Antithrombin-III (Serpinc1) in Mus musculus

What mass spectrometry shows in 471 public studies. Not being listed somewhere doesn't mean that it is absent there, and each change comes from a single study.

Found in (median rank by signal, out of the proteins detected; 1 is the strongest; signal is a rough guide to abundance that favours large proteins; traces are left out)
- calvaria — #20 of 4600 (1 study)
- synovial fluid — #36 of 2000 (1 study)
- efferent mesenteric lymph — #17 of 350 (1 study)
- afferent mesenteric lymph — #17 of 330 (1 study)
- cerebrospinal fluid — #32 of 900 (8 studies, middle half 27 to 36)
- ascites — #40 of 1500 (2 studies, 35 to 46)
- brain interstitial fluid — #24 of 510 (1 study)
- cerebral microvessels — #59 of 2300 (1 study)
- blood plasma — #27 of 440 (19 studies, middle half 21 to 34)
- blood serum — #31 of 350 (7 studies, 23 to 42)
- peritoneal fluid — #22 of 160 (1 study)
- bronchoalveolar lavage fluid — #32 of 320 (5 studies, 26 to 100)
- pelvis — #180 of 6100 (1 study)
- skeletal muscle endothelial cells — #68 of 810 (1 study)
- blood plasma (Mus musculus with Candida albicans) — #52 of 450 (1 study)
- forearm bone — #200 of 6400 (1 study)
- femur — #170 of 3700 (2 studies, 44 to 300)
- right atrium — #220 of 5500 (2 studies)
- left atrium — #220 of 5300 (2 studies, 210 to 220)
- epididymal white adipose tissue — #210 of 4800 (5 studies, 170 to 2400)
- subcutaneous white adipose tissue — #250 of 6100 (3 studies, 200 to 420)
- pancreatic ductal adenocarcinoma xenograft (Homo sapiens with Mus musculus) — #180 of 2800 (1 study)
- superior mesenteric artery — #180 of 2400 (1 study)
- thoracic aorta — #240 of 4400 (2 studies, 210 to 270)
- subcutaneous adipose tissue — #290 of 6200 (2 studies, 120 to 460)
- amniotic fluid — #89 of 530 (1 study)
- ovary — #320 of 6900 (2 studies, 120 to 520)
- visceral adipose tissue — #320 of 6300 (2 studies, 110 to 520)
- lung endothelial cells — #120 of 900 (1 study)
- gonadal white adipose tissue — #130 of 1000 (1 study)
- small mesenteric artery — #140 of 1100 (1 study)
- heart endothelial cells — #130 of 820 (1 study)
- aorta — #240 of 2800 (6 studies, 170 to 440)
- ileum (Mus musculus with Schistosoma mansoni) — #150 of 1100 (1 study)
- aortic root — #240 of 2400 (1 study)
- sciatic nerve — #380 of 5500 (6 studies, 190 to 650)
- pancreatic islets — #400 of 5900 (3 studies, 270 to 3900)
- oral lavage — #74 of 200 (1 study)
- adipose tissue — #440 of 6500 (1 study)
- kidney (Mus musculus with Mouse kidney parvovirus) — #260 of 2100 (1 study)
- diaphragm — #450 of 6100 (1 study)
- gonadal adipose tissue — #480 of 6400 (1 study)
- right ventricle — #430 of 4800 (4 studies, 390 to 520)
- heart infarct border zone — #340 of 2900 (1 study)
- saliva — #330 of 2700 (1 study)
- urinary catheter (Mus musculus with Enterococcus faecalis) — #75 of 140 (1 study)
- left ventricle — #450 of 4600 (7 studies, 190 to 850)
- muscle satellite cells — #400 of 2700 (1 study)
- lung — #560 of 5000 (21 studies, middle half 370 to 800)
- Purkinje cells — #420 of 2600 (1 study)
- brain endothelial cells — #460 of 3100 (3 studies, 130 to 880)
- urine — #210 of 620 (4 studies, 76 to 390)
- paw skin — #710 of 6900 (2 studies, 680 to 750)
- intestine — #670 of 6000 (4 studies, 500 to 1200)
- ileum — #530 of 3600 (2 studies, 400 to 650)
- jejunum — #660 of 5400 (3 studies, 250 to 700)
- neuroblastoma tumor — #860 of 8200 (2 studies, 840 to 870)
- dorsal root ganglion — #860 of 7900 (3 studies, 760 to 2500)
- heart — #570 of 3400 (37 studies, middle half 380 to 760)
- proximal colon — #770 of 5900 (1 study)
- peripheral nerve — #550 of 2900 (1 study)
- distal colon — #800 of 6000 (1 study)
- cecum — #680 of 4200 (1 study)
- skeletal muscle — #610 of 3200 (17 studies, middle half 530 to 780)
- gastrocnemius muscle — #600 of 3100 (6 studies, 530 to 1400)
- soleus muscle — #640 of 3500 (8 studies, middle half 550 to 740)
- liver — #740 of 4500 (95 studies, middle half 550 to 1100)
- rectus femoris muscle — #580 of 2700 (1 study)
- muscle — #530 of 2200 (2 studies, 510 to 550)
- hippocampal slice culture — #480 of 1800 (1 study)
- cortico-hippocampal neurons — #710 of 3800 (1 study)
- kidney — #830 of 5100 (25 studies, middle half 530 to 970)
- skin — #600 of 2600 (4 studies, 100 to 1500)
- cancer-associated fibroblasts — #880 of 5500 (1 study)
- carotid artery — #210 of 300 (1 study)
- extensor digitorum longus muscle — #700 of 3400 (2 studies, 650 to 750)
- splenic red pulp macrophages — #970 of 6400 (1 study)
- heart left ventricle — #660 of 2900 (7 studies, 290 to 1000)
- middle cerebral artery — #400 of 1100 (1 study)
- cornea — #400 of 1000 (2 studies, 330 to 460)
- colon (Mus musculus with Citrobacter rodentium) — #910 of 4700 (1 study)
- hepatocytes — #980 of 5300 (4 studies, 830 to 1600)
- spleen — #1200 of 7500 (9 studies, middle half 890 to 1900)
- flexor digitorum brevis muscle — #570 of 1700 (1 study)
- back skin — #850 of 3600 (1 study)
- muscle-tendon junction — #860 of 3400 (1 study)
- back skin dermis — #660 of 1900 (1 study)
- brown adipose tissue — #950 of 3800 (12 studies, middle half 670 to 1000)
- tendon — #850 of 3000 (2 studies, 240 to 1400)
- pancreas — #1400 of 7000 (3 studies, 640 to 2000)
- bone marrow — #1500 of 7600 (2 studies, 1100 to 1800)
- cornea (Mus musculus with Homo sapiens) — #480 of 830 (1 study)
- prostate — #930 of 3100 (2 studies, 750 to 1100)
- sublingual gland — #1100 of 3900 (1 study)
- ear dermis — #750 of 2000 (1 study)
- CD4+ T cells — #1500 of 7400 (3 studies, 1200 to 2100)
- bloodstream-form parasites (Trypanosoma brucei brucei with Mus musculus) — #1300 of 5300 (1 study)
- testis — #1300 of 5500 (8 studies, middle half 950 to 2100)
- reticulocytes — #870 of 2500 (1 study)
- colon — #1100 of 3700 (10 studies, middle half 670 to 1200)
- stomach — #1600 of 7700 (3 studies, 750 to 1800)
- cochlea — #640 of 1300 (1 study)
- tibialis anterior muscle — #800 of 2000 (3 studies, 560 to 1300)
- forepaw — #1100 of 3500 (1 study)
- lung tumor — #1300 of 5000 (2 studies, 350 to 2300)
- cecal contents (microbial community with Mus musculus) — #810 of 1800 (1 study)
- thymus — #1700 of 7900 (2 studies, 1500 to 2000)
- cortical thymic epithelial cells — #1100 of 2900 (1 study)
- primary hepatocytes — #1400 of 4900 (2 studies, 1000 to 1800)
- circle of Willis — #1300 of 4000 (1 study)
- kidney cortex — #850 of 1800 (1 study)
- spinal cord macrophages — #1900 of 8400 (1 study)
- triceps brachii muscle — #920 of 2000 (1 study)
- colon epithelial cells — #1800 of 7300 (2 studies, 1600 to 1900)
- cardiomyocytes — #1600 of 5800 (2 studies, 940 to 2200)
- suprachiasmatic nucleus — #820 of 1500 (1 study)
- cecal submucosal edema — #960 of 2100 (1 study)
- colon epithelium (Mus musculus with Citrobacter rodentium) — #1700 of 6300 (1 study)
- mammary xenograft tumor (Homo sapiens with Mus musculus) — #2000 of 8100 (1 study)
- small intestine — #1700 of 6000 (2 studies, 1400 to 2000)
- peritoneal mast cells — #1500 of 4700 (1 study)
- quadriceps muscle — #1200 of 3100 (3 studies, 840 to 1500)
- lung neutrophils — #1500 of 4200 (1 study)
- peritoneal macrophages — #1900 of 6800 (1 study)
- hippocampal graft (Homo sapiens with Mus musculus) — #2000 of 7600 (1 study)
- submandibular gland — #1500 of 3900 (1 study)
- lens — #1300 of 3200 (1 study)
- colonic mucus — #920 of 1500 (1 study)
- abscess interface (Mus musculus with Staphylococcus aureus) — #1100 of 2200 (1 study)
- microglia — #2100 of 7400 (3 studies, 180 to 2600)
- aortic arch — #1100 of 1900 (2 studies, 630 to 1500)
- kidney abscess (Mus musculus with Staphylococcus aureus) — #1100 of 2100 (1 study)
- glomerulus — #1900 of 6100 (5 studies, 420 to 2900)
- colon enterocytes — #1000 of 1500 (1 study)
- olfactory bulb — #1800 of 4800 (2 studies, 1700 to 1900)
- cerebellum — #1900 of 4500 (4 studies, 1800 to 3200)
- skeletal muscle fibers — #1200 of 1800 (1 study)
- small intestine epithelium — #1800 of 4200 (2 studies, 1600 to 2100)
- kidney glomerulus — #2600 of 8800 (1 study)
- gonadal white adipocytes — #2500 of 7600 (1 study)
- alveolar macrophages — #1800 of 4000 (1 study)
- large intestine — #2500 of 7300 (1 study)
- liver endothelial cells — #2000 of 4100 (1 study)
- neocortex — #2200 of 5100 (1 study)
- cortex — #2600 of 6700 (1 study)
- spinal cord — #2300 of 5300 (2 studies, 1800 to 2800)
- prefrontal cortex — #2400 of 5600 (4 studies, 1200 to 2900)
- naive CD4+ T cells — #1800 of 3100 (1 study)
- cortical GFP-negative cells — #1900 of 3200 (1 study)
- blood basophils — #2100 of 3700 (1 study)
- embryonic cerebral cortex — #2500 of 5300 (1 study)
- peritoneal exudate cells — #2400 of 4700 (1 study)
- hippocampus — #2800 of 6500 (11 studies, middle half 2400 to 3100)
- gastric epithelial cells — #2400 of 4400 (1 study)
- brain — #2900 of 6000 (15 studies, middle half 2100 to 3600)
- hypothalamus — #3100 of 6700 (4 studies, 2200 to 4000)
- cerebral cortex — #3300 of 7000 (4 studies, 1500 to 4600)
- embryo head — #3400 of 7400 (1 study)
- posterior presomitic mesoderm — #4000 of 7400 (1 study)
- kidney tubules — #3900 of 6600 (1 study)
- thalamus — #4500 of 8800 (1 study)
- cardiac outflow tract — #3800 of 6200 (1 study)
- retina — #4400 of 7700 (1 study)
- neural retina — #3600 of 5300 (1 study)
- nucleus accumbens — #3700 of 5400 (1 study)
- blood progenitor cells — #4600 of 8300 (1 study)
- glomeruli — #5000 of 9700 (1 study)
- intestinal epithelial cells — #4400 of 7300 (1 study)
- CD8+ T cells — #4200 of 6500 (1 study)
- embryo — #3900 of 5700 (1 study)
- anterior presomitic mesoderm — #5100 of 7500 (1 study)
- somites — #5200 of 7500 (1 study)

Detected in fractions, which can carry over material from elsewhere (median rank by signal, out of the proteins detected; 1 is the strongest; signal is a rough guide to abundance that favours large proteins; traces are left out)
- blood serum, depleted of abundant proteins — #22 of 740 (5 studies, 13 to 54)
- blood serum, HDL — #26 of 610 (1 study)
- blood serum, glycoprotein enrichment — #35 of 600 (1 study)
- blood plasma, depleted of abundant proteins — #20 of 130 (2 studies, 15 to 25)
- bronchoalveolar lavage fluid, extracellular vesicles — #36 of 280 (2 studies, 25 to 47)
- cerebrospinal fluid, depleted of abundant proteins — #34 of 220 (1 study)
- blood plasma, extracellular vesicles (Mus musculus with Homo sapiens with Plasmodium vivax) — #42 of 250 (1 study)
- blood plasma, extracellular vesicles — #110 of 1500 (3 studies, 61 to 120)
- blood serum, VLDL — #94 of 960 (1 study)
- blood serum, chylomicrons — #57 of 320 (1 study)
- lung, soluble fraction — #160 of 1900 (1 study)
- lung, insoluble fraction — #170 of 2000 (1 study)
- feces, extracellular proteins (Mus musculus with microbial community) — #78 of 370 (1 study)
- gastrocnemius muscle, soluble fraction — #320 of 4300 (1 study)
- heart left ventricle, soluble fraction — #370 of 3800 (1 study)
- triceps brachii muscle, soluble fraction — #170 of 720 (1 study)
- heart, membranes — #480 of 4900 (1 study)
- liver, cytoplasm — #650 of 6600 (1 study)
- liver, post-nuclear supernatant — #540 of 3800 (1 study)
- primary hepatocytes, insoluble fraction — #450 of 2200 (1 study)
- skeletal muscle, cytosol — #440 of 1500 (1 study)
- liver, mitochondria — #570 of 2200 (3 studies, 550 to 610)
- liver, extracellular matrix — #690 of 2800 (1 study)
- bone marrow-derived macrophages, phagosomes — #630 of 2100 (1 study)
- skeletal muscle, soluble fraction — #760 of 3100 (1 study)
- bone marrow neutrophils, neutrophil extracellular traps — #1000 of 4600 (1 study)
- heart, mitochondria — #850 of 3000 (1 study)
- liver, membranes — #950 of 3400 (1 study)
- kidney, nuclear extract — #1500 of 7200 (1 study)
- brain microvessels, microvascular fragments — #1900 of 9100 (1 study)
- liver, nuclear extract — #1700 of 6500 (1 study)
- lung, nuclear extract — #2000 of 7400 (1 study)

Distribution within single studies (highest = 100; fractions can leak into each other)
- liver 100, kidney 90, brain 28
- tendon 100, skeletal muscle 26, muscle-tendon junction 17
- liver 100, kidney 90, brain 19
- subcutaneous white adipose tissue 100, gonadal adipose tissue 85, heart 80, lung 54, down to large intestine 10
- sciatic nerve 100, paw skin 48, dorsal root ganglion 47, dorsal spinal cord 3
- septum 100, cerebellum 44, tectum 42, olfactory bulb 41, down to frontal cortex 27

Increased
- amniotic fluid of mouse fetuses; day 15 vs day 13: 1.9x (n=3)
- amniotic fluid of mouse fetuses; day 17 vs day 15: 2.2x (n=3)
- amniotic fluid of mouse fetuses; day 17 vs day 11: 5.3x (n=3)
- primary B cells from mouse lymph nodes; MYCi361 vs untreated, both activated: 1.7x (n=3)
- B cells purified from lymph nodes of adult C57BL/6 mice; anti-CD40 (40 h) vs naive: 2.2x (n=3)
- decellularized extracellular matrix of colon from mice; DSS colitis day 10 vs healthy: 4.5x (n=5)
- decellularized extracellular matrix of colon from mice; DSS colitis day 80 vs healthy: 2.1x (n=5)
- kidney lysosomal fractions of mice; AEP knockout vs wild type: 43x (n=3)
- kidney of adult mice; unilateral ureteral obstruction vs sham operation: 2.7x (n=5)
- mitochondria isolated from liver of adult C3H/HeJ mice; DEN-induced tumor vs saline-treated liver: 1.8x (n=8)
- mitochondria isolated from liver of adult C3H/HeJ mice; DEN-induced tumor vs nontumor tissue of DEN-treated mice: 2.1x (n=9)
- liver of LAP-tTA/tetO-MYC mice; MYC-driven hepatocellular carcinoma (MYC on) vs normal liver (MYC off): 2.5x (n=9)
- lungs of adult mice with doxycycline-inducible Nedd4-2 deletion in lung epithelial cells and littermate controls; pirfenidone vs vehicle in Nedd4-2 conditional knockout mice: 1.6x (n=8)
- pancreas of mice; cerulein-induced acute pancreatitis vs sham: 2.5x (n=6)
- YFP-high sorted Purkinje neurons of mice; Mfn2 knockout vs control, at 8 weeks: 1.7x (n=3)
- right ventricle of mice; Pkp2 conditional knockout vs control: 1.3x (n=5)
- right ventricle of male C57BL/6J mice; old (20 months) vs young (3 months): 1.5x (n=5)
- skin of mice; skin incision vs sham: 2.6x (n=3)
- spleen of C57BL/6J mice; 4 weeks vs 1 week of age: 1.7x (n=10)
- tears of adult female mice; corneal abrasion (18 h) vs basal, in Pax6+/- mutant mice: 16x (n=5)
- tears of adult male mice; corneal abrasion (18 h) vs basal, in Pax6+/- mutant mice: 22x (n=5)
- 24 h urine collections from adult LRP2(fl/fl);apoE-Cre mice; proximal tubule megalin deletion vs Cre-negative control, before cardiac arrest and CPR: 5.3x (n=2)

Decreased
- aorta of Ldlr-deficient mice; high-fat diet vs regular chow diet, 6 months: 2x (n=4)
- primary B cells from mouse lymph nodes, activated in culture; LPS + IL-4 stimulation vs naive: 3.2x (n=3)
- CD19+ B cells sorted from lymph nodes of adult C57BL/6 mice; LPS and IL-4 (24 h) vs naive: 2.4x (n=3)
- B cells purified from lymph nodes of adult C57BL/6 mice; anti-CD40 + IL-4 (40 h) vs naive: 3.7x (n=3)
- B cells purified from lymph nodes of adult C57BL/6 mice; anti-IgM (40 h) vs naive: 3x (n=3)
- B cells purified from lymph nodes of adult C57BL/6 mice; anti-IgM + anti-CD40 (40 h) vs naive: 3.5x (n=3)
- B cells purified from lymph nodes of adult C57BL/6 mice; anti-IgM + anti-CD40 + IL-4 (40 h) vs naive: 6.7x (n=3)
- B cells purified from lymph nodes of adult C57BL/6 mice; anti-IgM + IL-4 (40 h) vs naive: 11x (n=3)
- blood plasma of C57BL/6J wild-type mice; Candida albicans infection vs naive, in wild-type mice: 2.4x (n=6)
- blood plasma of 8-week-old C57BL/6J wild-type mice; yeast infection (72 h) vs naive, in wild-type mice: 2.4x (n=6)
- blood plasma of C57BL/6 (Black) mice; 5 days after Trypanosoma brucei brucei infection vs before infection, in control Black mice: 3.2x (n=4)
- blood plasma of haptoglobin-knockout mice; 5 days after Trypanosoma brucei brucei infection vs before infection, in haptoglobin-knockout mice: 1.8x (n=4)
- blood plasma of C57BL/6 (Black) mice; 12 days after Trypanosoma brucei brucei infection vs before infection, in control Black mice: 2x (n=3)
- serum of adult male DBA/2 mice; malaria-associated ARDS at 7 days post-infection vs uninfected control: 1.6x (n=4)
- TCA/acetone-precipitated serum of adult male DBA/2 mice; malaria-associated ARDS at 7 days post-infection vs uninfected control: 2.2x (n=4)
- TCA/acetone-precipitated serum of adult male DBA/2 mice; malaria-associated ARDS at 9 days post-infection vs uninfected control: 2.3x (n=4)
- membrane fraction of bone marrow cells from INR leukemic mice cultured ex vivo; methyl beta-cyclodextrin (6 h) vs vehicle: 1.6x (n=3)
- membrane fraction of bone marrow cells from INR leukemic mice cultured ex vivo; methyl beta-cyclodextrin (24 h) vs vehicle: 2x (n=3)
- cecum of adult female C57BL/6J mice; germ-free vs conventional microbiota: 1.6x (n=7)
- epididymal visceral white adipose tissue of mice; 8 weeks high-fat diet vs 8 weeks regular chow: 9.6x (n=5)
- epididymal visceral white adipose tissue of mice; 4 weeks high-fat diet then 4 weeks chow vs 8 weeks regular chow: 5.1x (n=5)
- intestinal epithelial cells isolated from the colon of mice; wild-type Citrobacter rodentium infection vs uninfected: 1.3x (n=2)
- extracellular vesicles from J774 mouse macrophage cultures; Coxiella burnetii infection vs uninfected: 1.7x
- liver of mice; HPRT1 DsiRNA lipid nanoparticles vs no lipid nanoparticles, LDLR knockout: 1.8x (n=3)
- liver of mice; liver-specific Lonp1 knockout vs wild type: 2.5x (n=3)
- lungs of adult mice with doxycycline-inducible Nedd4-2 deletion in lung epithelial cells and littermate controls; Nedd4-2 conditional knockout vs control, both on vehicle food: 1.9x (n=8)
- lung of mice; Bothrops jararaca venom (3 h) vs saline: 2.5x (n=6)
- CD11b-positive microglia isolated from cerebrum of mice; APP NL-G-F knock-in vs wild type, 12 months old: 2.6x (n=3)
- primary hepatocytes isolated from liver of adult male C57BL/6NTac mice and 2D-cultured vs liver of adult male C57BL/6NTac mice; 24 h 2D culture of primary hepatocytes vs whole liver: 2.8x (n=8)
- skeletal muscle of C57BL/6N mice; CAG-TFAM overexpression vs control: 2.4x (n=4)
- superior mesenteric artery of 14-week-old mice; smooth muscle-specific LRP1 knockout vs wild type: 2.2x (n=4)

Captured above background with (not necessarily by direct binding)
- anti-human alpha-1 antitrypsin immunoprecipitates from livers of male C57BL/6J mice; anti-Z-AAT immunoprecipitation in PiZ mice vs in wild-type mice: 180x (n=4)

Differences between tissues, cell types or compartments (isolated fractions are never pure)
- Mus musculus; cerebellum vs frontal cortex: 1.6x higher (n=8)
- Mus musculus; GFP-positive interneurons vs GFP-negative cells, both from sham mice: 5x higher (n=6)
- Mus musculus; dorsal spinal cord vs dorsal root ganglia: 16x lower (n=6)
- Mus musculus; kidney vs brain: 3.1x higher (n=2)
- Mus musculus; kidney vs brain: 4.7x higher (n=2)
- Mus musculus nuclear extract; kidney vs liver, ZT10: 2.7x lower (n=3)
- heart tissue of mice; left atrium vs left ventricle: 1.5x higher (n=3)
- Mus musculus; liver vs brain: 3.6x higher (n=2)
- Mus musculus liver; pericentric heterochromatin vs whole nuclei, liver: quantified only in liver nuclei (n=3)
- Mus musculus; liver vs brain: 5.3x higher (n=2)
- Mus musculus membranes; lung vs liver: 2.2x higher (n=3)
- Mus musculus; sorted mast cells vs total peritoneal exudate cells: 2.8x higher (n=6)
- heart tissue of mice; right atrium vs right ventricle: 1.6x higher (n=3)
- Mus musculus; epithelial cell-enriched fraction vs whole jejunum tissue: 2.5x lower (n=9)
- soleus muscle of mice, dissected into parts; tendon vs central muscle: 3.7x higher (n=4)
- soleus muscle of mice, dissected into parts; tendon vs muscle-tendon junction: 4.8x higher (n=4)